Title: Glycosyl transferase group 1 (ZMO0306) in Zymomonas mobilis

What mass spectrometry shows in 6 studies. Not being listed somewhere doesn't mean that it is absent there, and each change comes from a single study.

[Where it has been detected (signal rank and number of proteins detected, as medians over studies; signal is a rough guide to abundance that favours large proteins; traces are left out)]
* cultured cells	#880 of 1500 (6 studies, 810 to 990)

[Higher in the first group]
* cellobiose-adapted growth vs glucose growth, in cell pellets of Zymomonas mobilis ZM4 expressing Caulobacter crescentus glycosyl hydrolase GH3: 2x (n=3)
* cellobiose-adapted growth vs glucose growth, in extracellular fraction (culture supernatant) of Zymomonas mobilis ZM4 expressing Caulobacter crescentus glycosyl hydrolase GH3: 3.3x (n=3)
* 0.15 M isobutanol vs untreated minimal medium, in Zymomonas mobilis ZM4 cultures grown anaerobically: 1.9x (n=4)

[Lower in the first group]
* 100% hydrolysate vs minimal medium, in Zymomonas mobilis ZM4 cultures grown anaerobically: 2x (n=3)